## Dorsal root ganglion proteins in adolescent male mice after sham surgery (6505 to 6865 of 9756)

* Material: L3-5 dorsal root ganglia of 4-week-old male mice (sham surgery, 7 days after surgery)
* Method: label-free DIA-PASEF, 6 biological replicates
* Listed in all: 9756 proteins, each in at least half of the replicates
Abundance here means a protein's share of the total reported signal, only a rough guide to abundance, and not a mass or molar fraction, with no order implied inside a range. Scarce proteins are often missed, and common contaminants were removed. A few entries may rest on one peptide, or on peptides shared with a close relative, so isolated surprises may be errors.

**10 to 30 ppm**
{"gene": "Aagab", "description": "Alpha- and gamma-adaptin-binding protein p34"}
{"gene": "Abcd4", "description": "Lysosomal cobalamin transporter ABCD4"}
{"gene": "Abhd13", "description": "Protein ABHD13"}
{"gene": "Abhd17b", "description": "Alpha/beta hydrolase domain-containing protein 17B"}
{"gene": "Abl2", "description": "Tyrosine-protein kinase ABL2"}
{"gene": "Actl6b", "description": "Actin-like protein 6B"}
{"gene": "Actn3", "description": "Alpha-actinin-3"}
{"gene": "Adap2", "description": "Arf-GAP with dual PH domain-containing protein 2"}
{"gene": "Adcy9", "description": "Adenylate cyclase type 9"}
{"gene": "Adgrl1", "description": "Adhesion G protein-coupled receptor L1"}
{"gene": "Agtpbp1", "description": "Cytosolic carboxypeptidase 1"}
{"gene": "Ahr", "description": ""}
{"gene": "Alg11", "description": "GDP-Man:Man(3)GlcNAc(2)-PP-Dol alpha-1,2-mannosyltransferase"}
{"gene": "Alg12", "description": "Dol-P-Man:Man(7)GlcNAc(2)-PP-Dol alpha-1,6-mannosyltransferase"}
{"gene": "Als2", "description": "Alsin"}
{"gene": "Ambra1", "description": "Activating molecule in BECN1-regulated autophagy protein 1"}
{"gene": "Amotl1", "description": "Angiomotin-like protein 1"}
{"gene": "Ankzf1", "description": "tRNA endonuclease ANKZF1"}
{"gene": "Antxr1", "description": "Anthrax toxin receptor 1"}
{"gene": "Apc2", "description": "Adenomatous polyposis coli protein 2"}
{"gene": "Aph1a", "description": "Gamma-secretase subunit APH-1A"}
{"gene": "Arhgap18", "description": "Rho GTPase-activating protein 18"}
{"gene": "Arhgap27", "description": "Rho GTPase-activating protein 27"}
{"gene": "Arhgef28", "description": "Rho guanine nucleotide exchange factor 28"}
{"gene": "Arih2", "description": "E3 ubiquitin-protein ligase ARIH2"}
{"gene": "Arrdc1", "description": "Arrestin domain-containing protein 1"}
{"gene": "Atcay", "description": "Caytaxin"}
{"gene": "Atf6", "description": "Cyclic AMP-dependent transcription factor ATF-6 alpha"}
{"gene": "Atf7", "description": "Cyclic AMP-dependent transcription factor ATF-7"}
{"gene": "Bad", "description": "Bcl2-associated agonist of cell death"}
{"gene": "Bbs1", "description": "BBSome complex member BBS1"}
{"gene": "Bcar1", "description": "Breast cancer anti-estrogen resistance protein 1"}
{"gene": "Bcl2l2", "description": "Bcl-2-like protein 2"}
{"gene": "Bet1l", "description": "BET1-like protein"}
{"gene": "Bfar", "description": "Bifunctional apoptosis regulator"}
{"gene": "Bop1", "description": "Ribosome biogenesis protein BOP1"}
{"gene": "Brd4", "description": "Bromodomain-containing protein 4"}
{"gene": "Bysl", "description": "Bystin"}
{"gene": "Cacna1a", "description": "Voltage-dependent P/Q-type calcium channel subunit alpha-1A"}
{"gene": "Cacnb4", "description": "Voltage-dependent L-type calcium channel subunit beta-4"}
{"gene": "Calcrl", "description": "Calcitonin gene-related peptide type 1 receptor"}
{"gene": "Camk4", "description": "Calcium/calmodulin-dependent protein kinase type IV"}
{"gene": "Camkk2", "description": "Calcium/calmodulin-dependent protein kinase kinase 2"}
{"gene": "Ccnh", "description": "Cyclin-H"}
{"gene": "Ccnt2", "description": "Cyclin-T2"}
{"gene": "Cd5l", "description": "CD5 antigen-like"}
{"gene": "Cd99l2", "description": "CD99 antigen-like protein 2"}
{"gene": "Cdc123", "description": "Translation initiation factor eIF2 assembly protein"}
{"gene": "Cdc27", "description": "Cell division cycle protein 27 homolog"}
{"gene": "Cdh15", "description": "Cadherin-15"}
{"gene": "Cdk12", "description": "Cyclin-dependent kinase 12"}
{"gene": "Cebpz", "description": "CCAAT/enhancer-binding protein zeta"}
{"gene": "Cep135", "description": "Centrosomal protein of 135 kDa"}
{"gene": "Cep41", "description": "Centrosomal protein of 41 kDa"}
{"gene": "Cetn3", "description": "Centrin-3"}
{"gene": "Cfap298", "description": "Cilia- and flagella-associated protein 298"}
{"gene": "Chac2", "description": "Putative glutathione-specific gamma-glutamylcyclotransferase 2"}
{"gene": "Chpt1", "description": "Cholinephosphotransferase 1"}
{"gene": "Cip2a", "description": "Protein CIP2A"}
{"gene": "Ckmt2", "description": "Creatine kinase S-type, mitochondrial"}
{"gene": "Cln5", "description": "Bis(monoacylglycero)phosphate synthase CLN5"}
{"gene": "Clstn3", "description": "Calsyntenin-3"}
{"gene": "Cnot8", "description": "CCR4-NOT transcription complex subunit 8"}
{"gene": "Coa6", "description": "Cytochrome c oxidase assembly factor 6 homolog"}
{"gene": "Col8a1", "description": "Collagen alpha-1(VIII) chain"}
{"gene": "Cox14", "description": "Cytochrome c oxidase assembly protein COX14"}
{"gene": "Cox20", "description": "Cytochrome c oxidase assembly protein COX20, mitochondrial"}
{"gene": "Crtc1", "description": "CREB-regulated transcription coactivator 1"}
{"gene": "Crybb1", "description": "Beta-crystallin B1"}
{"gene": "Cstf2t", "description": "Cleavage stimulation factor subunit 2 tau variant"}
{"gene": "Cttnbp2", "description": "Cortactin-binding protein 2"}
{"gene": "Cwc25", "description": "Pre-mRNA-splicing factor CWC25 homolog"}
{"gene": "Cwf19l1", "description": "CWF19-like protein 1"}
{"gene": "Cyba", "description": "Cytochrome b-245 light chain"}
{"gene": "Cybb", "description": "NADPH oxidase 2"}
{"gene": "Cyld", "description": "Ubiquitin carboxyl-terminal hydrolase CYLD"}
{"gene": "Cyp4v2", "description": "Cytochrome P450 4V2"}
{"gene": "Cyth4", "description": "Cytohesin-4"}
{"gene": "D11Wsu47e", "description": ""}
{"gene": "D17h6s53e", "description": "Uncharacterized protein C6orf47 homolog"}
{"gene": "D6Wsu163e", "description": "DNA segment, Chr 6, Wayne State University 163, expressed"}
{"gene": "Dagla", "description": "Diacylglycerol lipase-alpha"}
{"gene": "Daglb", "description": "Diacylglycerol lipase-beta"}
{"gene": "Dcp1a", "description": "mRNA-decapping enzyme 1A"}
{"gene": "Dcun1d3", "description": "DCN1-like protein 3"}
{"gene": "Dhrs3", "description": "Short-chain dehydrogenase/reductase 3"}
{"gene": "Dkk3", "description": "Dickkopf-related protein 3"}
{"gene": "Dnah8", "description": "Dynein axonemal heavy chain 8"}
{"gene": "Dnajc17", "description": "DnaJ homolog subfamily C member 17"}
{"gene": "Dnajc21", "description": "DnaJ homolog subfamily C member 21"}
{"gene": "Dnajc27", "description": "DnaJ homolog subfamily C member 27"}
{"gene": "Dnlz", "description": "DNL-type zinc finger protein"}
{"gene": "Dok1", "description": "Docking protein 1"}
{"gene": "Dop1a", "description": "Protein DOP1A"}
{"gene": "Dph1", "description": "2-(3-amino-3-carboxypropyl)histidine synthase subunit 1"}
{"gene": "Dph5", "description": "Diphthine methyl ester synthase"}
{"gene": "Dph6", "description": "Diphthine--ammonia ligase"}
{"gene": "Dzip3", "description": "E3 ubiquitin-protein ligase DZIP3"}
{"gene": "Ecd", "description": "Protein ecdysoneless homolog"}
{"gene": "Eef2k", "description": "Eukaryotic elongation factor 2 kinase"}
{"gene": "Entpd6", "description": "Ectonucleoside triphosphate diphosphohydrolase 6"}
{"gene": "Ep400", "description": "E1A-binding protein p400"}
{"gene": "Ephb2", "description": "Ephrin type-B receptor 2"}
{"gene": "Ercc3", "description": "General transcription and DNA repair factor IIH helicase/translocase subunit XPB"}
{"gene": "Eva1b", "description": "Protein eva-1 homolog B"}
{"gene": "Exosc5", "description": "Exosome complex component RRP46"}
{"gene": "Exosc7", "description": "Exosome complex exonuclease RRP42"}
{"gene": "F10", "description": "Coagulation factor X"}
{"gene": "F9", "description": "Coagulation factor IX"}
{"gene": "Fam185a", "description": "Protein FAM185A"}
{"gene": "Fap", "description": "Prolyl endopeptidase FAP"}
{"gene": "Fbxo38", "description": "F-box only protein 38"}
{"gene": "Fkbp11", "description": "Peptidyl-prolyl cis-trans isomerase FKBP11"}
{"gene": "Flrt3", "description": "Leucine-rich repeat transmembrane protein FLRT3"}
{"gene": "Flvcr1", "description": "Choline/ethanolamine transporter FLVCR1"}
{"gene": "Frmd6", "description": "FERM domain-containing protein 6"}
{"gene": "Frrs1l", "description": "DOMON domain-containing protein FRRS1L"}
{"gene": "Gas6", "description": "Growth arrest-specific protein 6"}
{"gene": "Ggh", "description": "Gamma-glutamyl hydrolase"}
{"gene": "Gnl3", "description": "Guanine nucleotide-binding protein-like 3"}
{"gene": "Gpank1", "description": "G patch domain and ankyrin repeat-containing protein 1"}
{"gene": "Gpat4", "description": "Glycerol-3-phosphate acyltransferase 4"}
{"gene": "Gpr108", "description": "Protein GPR108"}
{"gene": "Gpr180", "description": "Integral membrane protein GPR180"}
{"gene": "Gypc", "description": "Glycophorin-C"}
{"gene": "H2-DMb1", "description": "Class II histocompatibility antigen, M beta 1 chain"}
{"gene": "Hdac8", "description": "Histone deacetylase 8"}
{"gene": "Hecw2", "description": "E3 ubiquitin-protein ligase HECW2"}
{"gene": "Hfe", "description": "Hereditary hemochromatosis protein homolog"}
{"gene": "Hipk2", "description": "Homeodomain-interacting protein kinase 2"}
{"gene": "Hk2", "description": "Hexokinase-2"}
{"gene": "Hps6", "description": "BLOC-2 complex member HPS6"}
{"gene": "Hs6st2", "description": "Heparan-sulfate 6-O-sulfotransferase 2"}
{"gene": "Hspbap1", "description": "HSPB1-associated protein 1"}
{"gene": "Idua", "description": "Alpha-L-iduronidase"}
{"gene": "Ifngr1", "description": "Interferon gamma receptor 1"}
{"gene": "Igf2bp3", "description": "Insulin-like growth factor 2 mRNA-binding protein 3"}
{"gene": "Ighmbp2", "description": "DNA-binding protein SMUBP-2"}
{"gene": "Igkv12-41", "description": "Immunoglobulin kappa chain variable 12-41"}
{"gene": "Il10rb", "description": "Interleukin-10 receptor subunit beta"}
{"gene": "Ints4", "description": "Integrator complex subunit 4"}
{"gene": "Ints5", "description": "Integrator complex subunit 5"}
{"gene": "Ints9", "description": "Integrator complex subunit 9"}
{"gene": "Ipo13", "description": "Importin-13"}
{"gene": "Irak4", "description": "Interleukin-1 receptor-associated kinase 4"}
{"gene": "Isl1/Isl2", "description": "Insulin gene enhancer protein ISL-1"}
{"gene": "Itga2b", "description": "Integrin alpha-IIb"}
{"gene": "Itm2a", "description": "Integral membrane protein 2A"}
{"gene": "Jph4", "description": "Junctophilin-4"}
{"gene": "Jpt2", "description": "Jupiter microtubule associated homolog 2"}
{"gene": "Kank3", "description": "KN motif and ankyrin repeat domain-containing protein 3"}
{"gene": "Kazn", "description": "Kazrin"}
{"gene": "Kcnmb1", "description": "Calcium-activated potassium channel subunit beta-1"}
{"gene": "Kctd5", "description": "BTB/POZ domain-containing protein KCTD5"}
{"gene": "Kctd9", "description": "BTB/POZ domain-containing protein KCTD9"}
{"gene": "Kif1c", "description": "Kinesin-like protein KIF1C"}
{"gene": "Klhl1", "description": "Kelch-like protein 1"}
{"gene": "Kyat1", "description": "Kynurenine--oxoglutarate transaminase 1"}
{"gene": "Lats1", "description": "Serine/threonine-protein kinase LATS1"}
{"gene": "Lca5", "description": "Lebercilin"}
{"gene": "Lims2", "description": "LIM and senescent cell antigen-like-containing domain protein 2"}
{"gene": "Lrrtm1", "description": "Leucine-rich repeat transmembrane neuronal protein 1"}
{"gene": "Lurap1", "description": "Leucine rich adaptor protein 1"}
{"gene": "Lysmd2", "description": "LysM and putative peptidoglycan-binding domain-containing protein 2"}
{"gene": "Lyst", "description": "Lysosomal-trafficking regulator"}
{"gene": "Mamdc2", "description": "MAM domain-containing protein 2"}
{"gene": "Map3k7", "description": "Mitogen-activated protein kinase kinase kinase 7"}
{"gene": "Mau2", "description": "MAU2 chromatid cohesion factor homolog"}
{"gene": "Max", "description": "Protein max"}
{"gene": "Mcm3", "description": "DNA replication licensing factor MCM3"}
{"gene": "Me3", "description": "NADP-dependent malic enzyme, mitochondrial"}
{"gene": "Mea1", "description": "Male-enhanced antigen 1"}
{"gene": "Men1", "description": "Menin"}
{"gene": "Mertk", "description": "Tyrosine-protein kinase Mer"}
{"gene": "Mettl14", "description": "N(6)-adenosine-methyltransferase non-catalytic subunit METTL14"}
{"gene": "Mettl21A", "description": "Protein N-lysine methyltransferase METTL21A"}
{"gene": "Mettl3", "description": "N(6)-adenosine-methyltransferase catalytic subunit METTL3"}
{"gene": "Mgat5", "description": "Alpha-1,6-mannosylglycoprotein 6-beta-N-acetylglucosaminyltransferase A"}
{"gene": "Mmp2", "description": "72 kDa type IV collagenase"}
{"gene": "Mmtag2", "description": "Multiple myeloma tumor-associated protein 2 homolog"}
{"gene": "Mppe1", "description": "Metallophosphoesterase 1"}
{"gene": "Mrgpre", "description": "Mas-related G-protein coupled receptor member E"}
{"gene": "Msantd4", "description": "Myb/SANT-like DNA-binding domain-containing protein 4"}
{"gene": "Mtrf1", "description": "Peptide chain release factor 1, mitochondrial"}
{"gene": "Mtrf1l", "description": "Peptide chain release factor 1-like, mitochondrial"}
{"gene": "Mustn1", "description": "Musculoskeletal embryonic nuclear protein 1"}
{"gene": "Mypn/Palld", "description": "Myopalladin"}
{"gene": "Ncoa1", "description": "Nuclear receptor coactivator 1"}
{"gene": "Nedd1", "description": "Protein NEDD1"}
{"gene": "Neo1", "description": "Neogenin"}
{"gene": "Nfatc3", "description": "Nuclear factor of activated T-cells, cytoplasmic 3"}
{"gene": "Nicn1", "description": "Nicolin-1"}
{"gene": "Nle1", "description": "Notchless protein homolog 1"}
{"gene": "Nlgn2/Nlgn3/Nlgn4l", "description": "Neuroligin-2"}
{"gene": "Nlgn3", "description": "Neuroligin-3"}
{"gene": "Nlrc3", "description": "Protein NLRC3"}
{"gene": "Nmd3", "description": "60S ribosomal export protein NMD3"}
{"gene": "Nob1", "description": "RNA-binding protein NOB1"}
{"gene": "Npnt", "description": "Nephronectin"}
{"gene": "Nradd", "description": "Death domain-containing membrane protein NRADD"}
{"gene": "Nrde2", "description": "Nuclear exosome regulator NRDE2"}
{"gene": "Nsun6", "description": "tRNA (cytosine(72)-C(5))-methyltransferase NSUN6"}
{"gene": "Oasl1", "description": "2'-5'-oligoadenylate synthase-like protein 1"}
{"gene": "Olfml2a", "description": "Olfactomedin-like protein 2A"}
{"gene": "P33monox", "description": "Putative monooxygenase p33MONOX"}
{"gene": "P4ha2", "description": "Prolyl 4-hydroxylase subunit alpha-2"}
{"gene": "Pank2/Pank3", "description": "Pantothenate kinase 2, mitochondrial"}
{"gene": "Pard3b", "description": "Partitioning defective 3 homolog B"}
{"gene": "Pawr", "description": "PRKC apoptosis WT1 regulator protein"}
{"gene": "Pbx3", "description": "Pre-B-cell leukemia transcription factor 3"}
{"gene": "Pdcd2", "description": "Programmed cell death protein 2"}
{"gene": "Pde1a", "description": "Dual specificity calcium/calmodulin-dependent 3',5'-cyclic nucleotide phosphodiesterase 1A"}
{"gene": "Pde5a", "description": "cGMP-specific 3',5'-cyclic phosphodiesterase"}
{"gene": "Pex10", "description": "Peroxisome biogenesis factor 10"}
{"gene": "Pex26", "description": "Peroxisome assembly protein 26"}
{"gene": "Pigb", "description": "GPI alpha-1,2-mannosyltransferase 3"}
{"gene": "Pkhd1l1", "description": "Fibrocystin-L"}
{"gene": "Plat", "description": "Tissue-type plasminogen activator"}
{"gene": "Plekhg2", "description": "Pleckstrin homology domain-containing family G member 2"}
{"gene": "Plekhg3", "description": "Pleckstrin homology domain-containing family G member 3"}
{"gene": "Plod2", "description": "Procollagen-lysine,2-oxoglutarate 5-dioxygenase 2"}
{"gene": "Plpp7", "description": "Inactive phospholipid phosphatase 7"}
{"gene": "Plxna3", "description": "Plexin-A3"}
{"gene": "Pogz", "description": "Pogo transposable element with ZNF domain"}
{"gene": "Polk", "description": "DNA polymerase kappa"}
{"gene": "Polr3c", "description": "DNA-directed RNA polymerase III subunit RPC3"}
{"gene": "Pomgnt1", "description": "Protein O-linked-mannose beta-1,2-N-acetylglucosaminyltransferase 1"}
{"gene": "Pomt1", "description": "Protein O-mannosyl-transferase 1"}
{"gene": "Pop7", "description": "Ribonuclease P protein subunit p20"}
{"gene": "Ppie", "description": "Peptidyl-prolyl cis-trans isomerase E"}
{"gene": "Ppm1j", "description": "Protein phosphatase 1J"}
{"gene": "Ppp1r1b", "description": "Protein phosphatase 1 regulatory subunit 1B"}
{"gene": "Prex2", "description": "Phosphatidylinositol 3,4,5-trisphosphate-dependent Rac exchanger 2 protein"}
{"gene": "Prmt7", "description": "Protein arginine N-methyltransferase 7"}
{"gene": "Prmt8", "description": "Protein arginine N-methyltransferase 8"}
{"gene": "Prorp", "description": "Mitochondrial ribonuclease P catalytic subunit"}
{"gene": "Psmg4", "description": "Proteasome assembly chaperone 4"}
{"gene": "Pstpip1", "description": "Proline-serine-threonine phosphatase-interacting protein 1"}
{"gene": "Ptpn2", "description": "Tyrosine-protein phosphatase non-receptor type 2"}
{"gene": "Rab3il1", "description": "Guanine nucleotide exchange factor for Rab-3A"}
{"gene": "Rabepk", "description": "Rab9 effector protein with kelch motifs"}
{"gene": "Rbm27", "description": "RNA-binding protein 27"}
{"gene": "Rbm42", "description": "RNA-binding protein 42"}
{"gene": "Rbpj", "description": "Recombining binding protein suppressor of hairless"}
{"gene": "Rfc3", "description": "Replication factor C subunit 3"}
{"gene": "Rft1", "description": "Man(5)GlcNAc(2)-PP-dolichol translocation protein RFT1"}
{"gene": "Rgl2", "description": "Ral guanine nucleotide dissociation stimulator-like 2"}
{"gene": "Rnaseh2c", "description": "Ribonuclease H2 subunit C"}
{"gene": "Rnd3", "description": "Rho-related GTP-binding protein RhoE"}
{"gene": "Rnf24", "description": "RING finger protein 24"}
{"gene": "Rragb", "description": "Ras-related GTP-binding protein B"}
{"gene": "Samd8", "description": "Sphingomyelin synthase-related protein 1"}
{"gene": "Sap30l", "description": "Histone deacetylase complex subunit SAP30L"}
{"gene": "Sbno1", "description": "Protein strawberry notch homolog 1"}
{"gene": "Scn3b", "description": "Sodium channel regulatory subunit beta-3"}
{"gene": "Scn8a", "description": "Sodium channel protein type 8 subunit alpha"}
{"gene": "Scyl3", "description": "Protein-associating with the carboxyl-terminal domain of ezrin"}
{"gene": "Sdhaf1", "description": "Succinate dehydrogenase assembly factor 1, mitochondrial"}
{"gene": "Serpina10", "description": "Protein Z-dependent protease inhibitor"}
{"gene": "Serpina3m", "description": "Serine protease inhibitor A3M"}
{"gene": "Setbp1", "description": "SET-binding protein"}
{"gene": "Sfrp4", "description": "Secreted frizzled-related sequence protein 4"}
{"gene": "Sfswap", "description": "Splicing factor, suppressor of white-apricot homolog"}
{"gene": "Sfxn4", "description": "Sideroflexin-4"}
{"gene": "Sgms1", "description": "Phosphatidylcholine:ceramide cholinephosphotransferase 1"}
{"gene": "Sh3d19", "description": "SH3 domain-containing protein 19"}
{"gene": "Sin3b", "description": "Paired amphipathic helix protein Sin3b"}
{"gene": "Sipa1", "description": "Signal-induced proliferation-associated protein 1"}
{"gene": "Sirt3", "description": "NAD-dependent protein deacetylase sirtuin-3"}
{"gene": "Slc15a4", "description": "Solute carrier family 15 member 4"}
{"gene": "Slc25a23", "description": "Mitochondrial adenyl nucleotide antiporter SLC25A23"}
{"gene": "Slc25a28", "description": "Mitoferrin-2"}
{"gene": "Slc25a29", "description": "Mitochondrial basic amino acids transporter"}
{"gene": "Slc25a36", "description": "Solute carrier family 25 member 36"}
{"gene": "Slc30a6", "description": "Zinc transporter 6"}
{"gene": "Slc35b1", "description": "Solute carrier family 35 member B1"}
{"gene": "Slc35b4", "description": "Nucleotide sugar transporter SLC35B4"}
{"gene": "Slc35e2a", "description": "Solute carrier family 35 member E2A"}
{"gene": "Slc36a4", "description": "Neutral amino acid uniporter 4"}
{"gene": "Slc38a10", "description": "Solute carrier family 38 member 10"}
{"gene": "Slc39a10", "description": "Zinc transporter ZIP10"}
{"gene": "Slc39a11", "description": "Zinc transporter ZIP11"}
{"gene": "Slc39a6", "description": "Zinc transporter ZIP6"}
{"gene": "Slc4a10/Slc4a7/Slc4a8", "description": "Sodium-driven chloride bicarbonate exchanger"}
{"gene": "Smco3", "description": "Single-pass membrane and coiled-coil domain-containing protein 3"}
{"gene": "Smg6", "description": "Telomerase-binding protein EST1A"}
{"gene": "Smpd3", "description": "Sphingomyelin phosphodiesterase 3"}
{"gene": "Snx30", "description": "Sorting nexin-30"}
{"gene": "Soga1", "description": ""}
{"gene": "Sos2", "description": "Son of sevenless homolog 2"}
{"gene": "Spg11", "description": "Spatacsin"}
{"gene": "Srr", "description": "Serine racemase"}
{"gene": "Ssbp3", "description": "Single-stranded DNA-binding protein 3"}
{"gene": "Ssx2ip", "description": "Afadin- and alpha-actinin-binding protein"}
{"gene": "Steep1", "description": "STING ER exit protein"}
{"gene": "Stk11", "description": "Serine/threonine-protein kinase STK11"}
{"gene": "Stk16", "description": "Serine/threonine-protein kinase 16"}
{"gene": "Stk32c", "description": "Serine/threonine-protein kinase 32C"}
{"gene": "Stoml1", "description": "Stomatin-like protein 1"}
{"gene": "Syk", "description": "Tyrosine-protein kinase SYK"}
{"gene": "Syt7", "description": "Synaptotagmin-7"}
{"gene": "Taf12", "description": "Transcription initiation factor TFIID subunit 12"}
{"gene": "Tcaf2", "description": "TRPM8 channel-associated factor 2"}
{"gene": "Tcp11l2", "description": "T-complex protein 11-like protein 2"}
{"gene": "Tep1", "description": "Telomerase protein component 1"}
{"gene": "Thrsp", "description": "Thyroid hormone-inducible hepatic protein"}
{"gene": "Tifa", "description": "TRAF-interacting protein with FHA domain-containing protein A"}
{"gene": "Timm8a1", "description": "Mitochondrial import inner membrane translocase subunit Tim8 A"}
{"gene": "Tle3", "description": "Transducin-like enhancer protein 3"}
{"gene": "Tm2d2", "description": "TM2 domain-containing protein 2"}
{"gene": "Tmem120b", "description": "Transmembrane protein 120B"}
{"gene": "Tmem127", "description": "Transmembrane protein 127"}
{"gene": "Tmem132e", "description": "Transmembrane protein 132E"}
{"gene": "Tmem176b", "description": "Transmembrane protein 176B"}
{"gene": "Tmem255a", "description": "Transmembrane protein 255A"}
{"gene": "Tmem258", "description": "Dolichyl-diphosphooligosaccharide--protein glycosyltransferase subunit TMEM258"}
{"gene": "Tmem53", "description": "Transmembrane protein 53"}
{"gene": "Tmem68", "description": "DGAT1/2-independent enzyme synthesizing storage lipids"}
{"gene": "Tmem70", "description": "Transmembrane protein 70, mitochondrial"}
{"gene": "Tmem97", "description": "Sigma intracellular receptor 2"}
{"gene": "Tnks", "description": "Poly [ADP-ribose] polymerase tankyrase-1"}
{"gene": "Tnnt3", "description": "Troponin T, fast skeletal muscle"}
{"gene": "Tomm5", "description": "Mitochondrial import receptor subunit TOM5 homolog"}
{"gene": "Tor4a", "description": "Torsin-4A"}
{"gene": "Trafd1", "description": "TRAF-type zinc finger domain-containing protein 1"}
{"gene": "Triap1", "description": "TP53-regulated inhibitor of apoptosis 1"}
{"gene": "Trip6", "description": "Thyroid receptor-interacting protein 6"}
{"gene": "Trmt10a", "description": "tRNA methyltransferase 10 homolog A"}
{"gene": "Trmt2a", "description": "tRNA (uracil-5-)-methyltransferase homolog A"}
{"gene": "Trmt6", "description": "tRNA (adenine(58)-N(1))-methyltransferase non-catalytic subunit TRM6"}
{"gene": "Trpm8", "description": "Transient receptor potential cation channel subfamily M member 8"}
{"gene": "Tssc4", "description": "U5 small nuclear ribonucleoprotein TSSC4"}
{"gene": "Ttc30a1", "description": ""}
{"gene": "Ttll1", "description": "Polyglutamylase complex subunit TTLL1"}
{"gene": "Tubgcp6", "description": "Gamma-tubulin complex component 6"}
{"gene": "Tyk2", "description": "Non-receptor tyrosine-protein kinase TYK2"}
{"gene": "Ube2j2", "description": "Ubiquitin-conjugating enzyme E2 J2"}
{"gene": "Ube2s", "description": "Ubiquitin-conjugating enzyme E2 S"}
{"gene": "Upf2", "description": "Regulator of nonsense transcripts 2"}
{"gene": "Upp1", "description": "Uridine phosphorylase 1"}
{"gene": "Usf1", "description": "Upstream stimulatory factor 1"}
{"gene": "Usf2", "description": "Upstream stimulatory factor 2"}
{"gene": "Usp54", "description": "Ubiquitin carboxyl-terminal hydrolase 54"}
{"gene": "Vash1", "description": "Tubulinyl-Tyr carboxypeptidase 1"}
{"gene": "Vma21", "description": "Vacuolar ATPase assembly integral membrane protein Vma21"}
{"gene": "Vps54", "description": "Vacuolar protein sorting-associated protein 54"}
{"gene": "Wapl", "description": "Wings apart-like protein homolog"}
{"gene": "Wdr4", "description": "tRNA (guanine-N(7)-)-methyltransferase non-catalytic subunit WDR4"}
{"gene": "Wdr74", "description": "WD repeat-containing protein 74"}
{"gene": "Xylt2", "description": "Xylosyltransferase 2"}
{"gene": "Yy1", "description": "Transcriptional repressor protein YY1"}
{"gene": "Zcchc8", "description": "Zinc finger CCHC domain-containing protein 8"}
{"gene": "Zdhhc2", "description": "Palmitoyltransferase ZDHHC2"}
{"gene": "Zdhhc8", "description": "Palmitoyltransferase ZDHHC8"}
{"gene": "Zfand2b", "description": "AN1-type zinc finger protein 2B"}
{"gene": "Zfand5", "description": "AN1-type zinc finger protein 5"}
{"gene": "Zfp37", "description": "Zinc finger protein 37"}
{"gene": "Zfyve1", "description": "Zinc finger FYVE domain-containing protein 1"}
{"gene": "Zmiz1/Zmiz2", "description": "Zinc finger MIZ domain-containing protein 1"}
{"gene": "Zmym3", "description": "Zinc finger MYM-type protein 3"}
{"gene": "Znf280d", "description": "Zinc finger protein 280D"}